COQ7 (5-demethoxyubiquinone hydroxylase, mitochondrial) in Gallus gallus

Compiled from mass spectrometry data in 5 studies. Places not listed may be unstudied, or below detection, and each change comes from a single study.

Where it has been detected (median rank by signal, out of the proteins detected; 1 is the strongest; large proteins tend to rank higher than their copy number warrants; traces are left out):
liver  no. 1800 of 5300 (1 study)
DT40 cells  no. 2800 of 6100 (1 study)
chondrogenic micromass culture  no. 2800 of 5900 (1 study)
midbrain  no. 3500 of 5800 (1 study)

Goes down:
day 15 vs day 1 of chondrogenic culture — chondrogenic micromass cultures from chicken embryonic limb bud chondroprogenitor cells — 1.7x (n=3)
day 6 vs day 1 of chondrogenic culture — chondrogenic micromass cultures from chicken embryonic limb bud chondroprogenitor cells — 2.8x (n=3)

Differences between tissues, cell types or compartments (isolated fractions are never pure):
migrasomes (trypsin) vs cell body — Gallus gallus embryo cells — 1.5x higher (n=2)